Mus musculus Hoxa13 (Homeobox protein Hox-A13)

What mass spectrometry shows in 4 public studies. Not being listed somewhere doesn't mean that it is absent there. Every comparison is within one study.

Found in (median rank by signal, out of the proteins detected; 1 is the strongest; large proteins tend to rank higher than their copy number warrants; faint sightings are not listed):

- posterior presomitic mesoderm | no. 3500 of 7400 (1 study)
- anterior presomitic mesoderm | no. 3800 of 7500 (1 study)
- intestinal epithelial cells | no. 4200 of 7300 (1 study)
- somites | no. 4500 of 7500 (1 study)
- colon epithelial cells | no. 5100 of 7700 (1 study)

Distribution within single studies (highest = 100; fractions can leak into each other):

- posterior presomitic mesoderm 100, anterior presomitic mesoderm 76, somites 45

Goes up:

- EpCAM+ colonic epithelial cells sorted from distal colon of C57BL/6 mice; wild-type C. rodentium-attached cells (6 dpi) vs uninfected: 1.4-fold (n=3)
- EpCAM+ colonic epithelial cells sorted from distal colon of C57BL/6 mice; CRM12 C. rodentium-attached cells (6 dpi) vs uninfected: 1.5-fold (n=3)